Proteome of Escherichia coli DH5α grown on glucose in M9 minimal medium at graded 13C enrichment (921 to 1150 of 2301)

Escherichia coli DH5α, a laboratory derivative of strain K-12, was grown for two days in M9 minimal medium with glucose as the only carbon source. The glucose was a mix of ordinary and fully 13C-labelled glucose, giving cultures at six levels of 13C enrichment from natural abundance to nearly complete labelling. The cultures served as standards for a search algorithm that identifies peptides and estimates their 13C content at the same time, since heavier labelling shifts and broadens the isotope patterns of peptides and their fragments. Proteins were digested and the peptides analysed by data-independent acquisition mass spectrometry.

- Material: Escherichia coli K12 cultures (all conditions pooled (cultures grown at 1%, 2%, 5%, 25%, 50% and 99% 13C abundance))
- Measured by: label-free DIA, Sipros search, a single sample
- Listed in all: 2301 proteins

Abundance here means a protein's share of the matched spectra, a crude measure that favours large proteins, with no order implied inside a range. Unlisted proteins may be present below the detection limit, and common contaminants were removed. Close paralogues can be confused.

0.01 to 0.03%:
- aas, Bifunctional protein Aas
- accB, Biotin carboxyl carrier protein of acetyl-CoA carboxylase
- ahr, Aldehyde reductase Ahr
- appA, Phytase AppA
- appC, Cytochrome bd-II ubiquinol oxidase subunit 1
- argA, Amino-acid acetyltransferase
- argC, N-acetyl-gamma-glutamyl-phosphate reductase
- aroE, Shikimate dehydrogenase (NADP(+))
- astC, Succinylornithine transaminase
- baeR, Transcriptional regulatory protein BaeR
- bfr, Bacterioferritin
- birA, Bifunctional ligase/repressor BirA
- blc, Outer membrane lipoprotein Blc
- bolA, DNA-binding transcriptional regulator BolA
- btsT, Pyruvate/proton symporter BtsT
- cdd, Cytidine deaminase
- clsA, Cardiolipin synthase A
- cpoB, Cell division coordinator CpoB
- cpxA, Sensor histidine kinase CpxA
- cra, Catabolite repressor/activator
- csdA, Cysteine desulfurase CsdA
- csrA, Carbon storage regulator
- cueO, Multicopper oxidase CueO
- cutC, PF03932 family protein CutC
- cysC, Adenylyl-sulfate kinase
- dacB, D-alanyl-D-alanine carboxypeptidase DacB
- darP, Dual-action ribosomal maturation protein DarP
- def, Peptide deformylase
- degS, Serine endoprotease DegS
- dhaL, PEP-dependent dihydroxyacetone kinase, ADP-binding subunit DhaL
- dnaE, DNA polymerase III subunit alpha
- dnaX, DNA polymerase III subunit tau
- dolP, Outer membrane lipoprotein DolP
- dut, Deoxyuridine 5'-triphosphate nucleotidohydrolase
- dxr, 1-deoxy-D-xylulose 5-phosphate reductoisomerase
- envC, Murein hydrolase activator EnvC
- epd, D-erythrose-4-phosphate dehydrogenase
- exbD, Biopolymer transport protein ExbD
- fecA, Fe(3+) dicitrate transport protein FecA
- fecR, Ferric citrate uptake sigma factor regulator FecR
- fimA, Type-1 fimbrial protein, A chain
- fpr, Flavodoxin/ferredoxin--NADP reductase
- fruK, 1-phosphofructokinase
- ftsK, DNA translocase FtsK
- ftsN, Cell division protein FtsN
- ftsX, Cell division protein FtsX
- fur, Ferric uptake regulation protein
- gcvR, Glycine cleavage system transcriptional repressor
- glnB, Nitrogen regulatory protein P-II 1
- gloA, Lactoylglutathione lyase
- glpA, Anaerobic glycerol-3-phosphate dehydrogenase subunit A
- glpQ, Glycerophosphodiester phosphodiesterase, periplasmic
- glpX, Fructose-1,6-bisphosphatase 1 class 2
- gntR, HTH-type transcriptional regulator GntR
- gph, Phosphoglycolate phosphatase
- gpmB, Probable phosphoglycerate mutase GpmB
- gppA, Guanosine-5'-triphosphate,3'-diphosphate pyrophosphatase
- grxD, Glutaredoxin 4
- gutQ, Arabinose 5-phosphate isomerase GutQ
- hdeB, Acid stress chaperone HdeB
- hemN, Oxygen-independent coproporphyrinogen III oxidase
- hflD, High frequency lysogenization protein HflD
- hxpB, Hexitol phosphatase B
- hybC, Hydrogenase-2 large chain
- hypE, Carbamoyl dehydratase HypE
- iaaA, Isoaspartyl peptidase
- iadA, Isoaspartyl dipeptidase
- ihfA, Integration host factor subunit alpha
- ilvH, Acetolactate synthase isozyme 3 small subunit
- iscR, HTH-type transcriptional regulator IscR
- iscU, Iron-sulfur cluster assembly scaffold protein IscU
- ispB, Octaprenyl diphosphate synthase
- ispE, 4-diphosphocytidyl-2-C-methyl-D-erythritol kinase
- ispF, 2-C-methyl-D-erythritol 2,4-cyclodiphosphate synthase
- kbl, 2-amino-3-ketobutyrate coenzyme A ligase
- kdpD, Sensor protein KdpD
- kdsC, 3-deoxy-D-manno-octulosonate 8-phosphate phosphatase KdsC
- kgtP, Alpha-ketoglutarate permease
- lasT, Uncharacterized tRNA/rRNA methyltransferase LasT
- ldcC, Constitutive lysine decarboxylase
- lipB, Octanoyltransferase
- livF, High-affinity branched-chain amino acid transport ATP-binding protein LivF
- lolC, Lipoprotein-releasing system transmembrane protein LolC
- lptA, Lipopolysaccharide export system protein LptA
- malE, Maltose/maltodextrin-binding periplasmic protein
- malQ, 4-alpha-glucanotransferase
- metJ, Met repressor
- mglB, D-galactose/methyl-galactoside binding periplasmic protein MglB
- mgsA, Methylglyoxal synthase
- minC, Septum site-determining protein MinC
- mlaD, Intermembrane phospholipid transport system binding protein MlaD
- mlaF, Intermembrane phospholipid transport system ATP-binding protein MlaF
- moaE, Molybdopterin synthase catalytic subunit
- modE, DNA-binding transcriptional dual regulator ModE
- mppA, Periplasmic murein peptide-binding protein MppA
- mreC, Cell shape-determining protein MreC
- mrr, Type IV methyl-directed restriction enzyme EcoKMrr
- mscL, Large-conductance mechanosensitive channel
- murB, UDP-N-acetylenolpyruvoylglucosamine reductase
- murG, UDP-N-acetylglucosamine--N-acetylmuramyl-(pentapeptide) pyrophosphoryl-undecaprenol N-acetylglucosamine transferase
- murI, Glutamate racemase
- nagZ, Beta-hexosaminidase
- nanR, HTH-type transcriptional repressor NanR
- nanY, 2,7-anhydro-N-acetylneuraminate hydratase
- nfsA, Oxygen-insensitive NADPH nitroreductase
- nudE, ADP compounds hydrolase NudE
- nudF, ADP-ribose pyrophosphatase
- nuoB, NADH-quinone oxidoreductase subunit B
- orn, Oligoribonuclease
- patZ, Peptidyl-lysine N-acetyltransferase PatZ
- pdxA, 4-hydroxythreonine-4-phosphate dehydrogenase
- pdxK, Pyridoxine/pyridoxal/pyridoxamine kinase
- pdxY, Pyridoxal kinase PdxY
- pldA, Phospholipase A1
- plsX, Phosphate acyltransferase
- potF, Putrescine-binding periplasmic protein PotF
- ppiA, Peptidyl-prolyl cis-trans isomerase A
- ppiC, Peptidyl-prolyl cis-trans isomerase C
- ppnN, Pyrimidine/purine nucleotide 5'-monophosphate nucleosidase
- prmA, Ribosomal protein L11 methyltransferase
- proC, Pyrroline-5-carboxylate reductase
- pspA, Phage shock protein A
- pth, Peptidyl-tRNA hydrolase
- ptrB, Protease 2
- putA, Bifunctional protein PutA
- puuC, NADP/NAD-dependent aldehyde dehydrogenase PuuC
- puuE, 4-aminobutyrate aminotransferase PuuE
- pxpB, 5-oxoprolinase subunit B
- pyrH, Uridylate kinase
- qmcA, Protein QmcA
- queA, S-adenosylmethionine:tRNA ribosyltransferase-isomerase
- queE, 7-carboxy-7-deazaguanine synthase
- raiA, Ribosome-associated inhibitor A
- ravA, Regulatory ATPase RavA
- rbbA, Ribosome-associated ATPase
- rbsD, D-ribose pyranase
- rcsB, Transcriptional regulatory protein RcsB
- rdgB, dITP/XTP pyrophosphatase
- rfbC, dTDP-4-dehydrorhamnose 3,5-epimerase
- ribA, GTP cyclohydrolase-2
- ribF, Bifunctional riboflavin kinase/FMN adenylyltransferase
- ridA, 2-iminobutanoate/2-iminopropanoate deaminase
- rimM, Ribosome maturation factor RimM
- rimO, Ribosomal protein uS12 methylthiotransferase RimO
- rimP, Ribosome maturation factor RimP
- rlmI, Ribosomal RNA large subunit methyltransferase I
- rlmM, Ribosomal RNA large subunit methyltransferase M
- rluB, Ribosomal large subunit pseudouridine synthase B
- rluC, Ribosomal large subunit pseudouridine synthase C
- rluF, Dual-specificity RNA pseudouridine synthase RluF
- rna, Ribonuclease I
- rnt, Ribonuclease T
- rob, Right origin-binding protein
- rpiR, HTH-type transcriptional regulator RpiR
- rplT, Large ribosomal subunit protein bL20
- rplU, Large ribosomal subunit protein bL21
- rpmC, Large ribosomal subunit protein uL29
- rpsN, Small ribosomal subunit protein uS14
- rpsU, Small ribosomal subunit protein bS21
- rseB, Sigma-E factor regulatory protein RseB
- rsmJ, Ribosomal RNA small subunit methyltransferase J
- rstA, Transcriptional regulatory protein RstA
- rstB, Sensor protein RstB
- sapA, Probable ABC transporter periplasmic-binding protein SapA
- sdhC, Succinate dehydrogenase cytochrome b556 subunit
- secB, Protein-export protein SecB
- secF, Protein translocase subunit SecF
- serB, Phosphoserine phosphatase
- shiA, Shikimate transporter
- slyA, Transcriptional regulator SlyA
- sppA, Protease 4
- tam, Trans-aconitate 2-methyltransferase
- tdh, L-threonine 3-dehydrogenase
- tesB, Acyl-CoA thioesterase 2
- tmaR, Pole-localizer protein TmaR
- tmk, Thymidylate kinase
- treR, HTH-type transcriptional regulator TreR
- trmA, tRNA/tmRNA (uracil-C(5))-methyltransferase
- truB, tRNA pseudouridine synthase B
- tsaD, tRNA N6-adenosine threonylcarbamoyltransferase
- tsaE, tRNA threonylcarbamoyladenosine biosynthesis protein TsaE
- ubiH, 2-octaprenyl-6-methoxyphenol hydroxylase
- udk, Uridine kinase
- ugd, UDP-glucose 6-dehydrogenase
- ugpB, sn-glycerol-3-phosphate-binding periplasmic protein UgpB
- uspF, Universal stress protein F
- uvrC, UvrABC system protein C
- wbbK, Putative glycosyltransferase WbbK
- yafJ, Putative glutamine amidotransferase YafJ
- yafV, Omega-amidase YafV
- ybdL, Methionine aminotransferase
- ybiV, Sugar phosphatase YbiV
- ybiX, PKHD-type hydroxylase YbiX
- ycaO, Ribosomal protein S12 methylthiotransferase accessory factor YcaO
- ycbZ, Putative Lon protease homolog
- ycdY, Chaperone protein YcdY
- ycgM, Oxaloacetate tautomerase YcgM
- ychN, Protein YchN
- yciF, Protein YciF
- yciK, Uncharacterized oxidoreductase YciK
- ycjG, L-Ala-D/L-Glu epimerase
- ydhF, Oxidoreductase YdhF
- ydhQ, Protein YdhQ
- ydhR, Putative monooxygenase YdhR
- yeaO, Uncharacterized protein YeaO
- yecM, Protein YecM
- yeeN, Probable transcriptional regulatory protein YeeN
- yegS, Lipid kinase YegS
- yehX, Glycine betaine uptake system ATP-binding protein YehX
- yehZ, Glycine betaine-binding protein YehZ
- yejM, Inner membrane protein YejM
- yfiH, Purine nucleoside phosphorylase YfiH
- ygeA, Broad specificity amino-acid racemase YgeA
- yggL, Uncharacterized protein YggL
- ygiC, Putative acid--amine ligase YgiC
- ygiM, Uncharacterized protein YgiM
- yhbW, Luciferase-like monooxygenase
- yhhW, Quercetin 2,3-dioxygenase
- yiaJ, DNA-binding transcriptional repressor YiaJ
- yigB, 5-amino-6-(5-phospho-D-ribitylamino)uracil phosphatase YigB
- yihI, Der GTPase-activating protein YihI
- yjbQ, UPF0047 protein YjbQ
- yjfP, Esterase YjfP
- yjiA, Zinc chaperone YjiA
- yoaB, RutC family protein YoaB
- yohF, Uncharacterized oxidoreductase YohF
- yqjD, Uncharacterized protein YqjD
- ysgA, Putative carboxymethylenebutenolidase
- zapA, Cell division protein ZapA
- znuC, Zinc import ATP-binding protein ZnuC